Title: Large ribosomal subunit protein uL23 (rplW) in Cupriavidus metallidurans

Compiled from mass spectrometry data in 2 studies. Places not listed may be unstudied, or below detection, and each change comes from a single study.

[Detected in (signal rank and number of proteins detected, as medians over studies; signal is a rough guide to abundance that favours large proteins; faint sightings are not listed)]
- cultured cells | rank 500 of 1900 (2 studies, 50 to 960)

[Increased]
- copper ions (3 days) vs untreated [Cupriavidus metallidurans CH34 cells in mineral water]: 2.7× (n=3)
- copper ions (4 days) vs untreated [Cupriavidus metallidurans CH34 cells in mineral water]: 3.9× (n=3)